# Malonyl-CoA decarboxylase (MLYCD), Sus scrofa

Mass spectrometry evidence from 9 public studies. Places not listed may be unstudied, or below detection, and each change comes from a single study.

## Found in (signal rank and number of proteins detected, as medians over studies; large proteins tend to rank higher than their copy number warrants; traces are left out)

anterior pituitary cells | no. 1200 of 6400 (1 study)
sperm | no. 1100 of 1700 (1 study)
heart left ventricle | no. 1600 of 3500 (1 study)
liver | no. 2400 of 5600 (1 study)
pancreas | no. 3100 of 6500 (2 studies, 2600 to 3600)
duodenum | no. 2300 of 3500 (1 study)
ileum | no. 2300 of 3300 (1 study)
caudate nucleus | no. 2900 of 5100 (1 study)
cerebral cortex | no. 2800 of 4600 (1 study)
pancreatic ductal organoids | no. 5200 of 8300 (1 study)